== Surface proteome of Aspergillus fischeri conidia before and after swelling ==

Conidia of Aspergillus fischeri, a close and rarely pathogenic relative of Aspergillus fumigatus, were compared resting and after 4 h of swelling at 37 °C in potato dextrose medium. Intact spores were briefly digested with trypsin to release peptides from surface-exposed proteins, which were identified by mass spectrometry.

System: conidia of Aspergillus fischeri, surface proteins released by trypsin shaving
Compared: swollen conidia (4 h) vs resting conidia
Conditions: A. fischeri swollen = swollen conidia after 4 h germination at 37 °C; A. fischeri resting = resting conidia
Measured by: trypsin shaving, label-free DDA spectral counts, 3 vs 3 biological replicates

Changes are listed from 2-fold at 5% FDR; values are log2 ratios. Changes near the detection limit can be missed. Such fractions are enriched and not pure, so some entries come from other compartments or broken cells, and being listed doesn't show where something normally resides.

Of 1103 proteins compared, 1 was higher and none lower in “A. fischeri swollen” than in “A. fischeri resting”.

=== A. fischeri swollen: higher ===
ALT_3262 – Galactose oxidase [+4.9, 3/3 agree]

One protein, a galactose oxidase homologue, passed the test and is higher on swollen spores.